yki (Transcriptional coactivator yorkie) in Drosophila melanogaster

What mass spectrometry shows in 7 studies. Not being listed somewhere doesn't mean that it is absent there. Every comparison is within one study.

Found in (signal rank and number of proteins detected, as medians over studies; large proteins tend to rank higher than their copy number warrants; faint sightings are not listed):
• S2R+ cells; rank 2000 of 4200 (1 study)
• prepupa; rank 3200 of 6900 (1 study)
• larva; rank 3000 of 5100 (2 studies, 2600 to 3500)
• testis; rank 3300 of 5700 (1 study)

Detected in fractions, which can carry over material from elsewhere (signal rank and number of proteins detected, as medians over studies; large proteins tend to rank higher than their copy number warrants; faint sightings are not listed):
• S2 cells, lipid droplets; rank 910 of 4100 (1 study)

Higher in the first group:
• dissected guts of adult female Drosophila melanogaster | P. entomophila infection (16 h) vs uninfected | 3-fold (n=5)

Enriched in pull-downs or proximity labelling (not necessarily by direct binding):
• anti-GFP pull-downs from salivary glands of third instar Drosophila melanogaster larvae | MIM-Emerald pull-down vs yw control pull-down | 3.6-fold (n=4)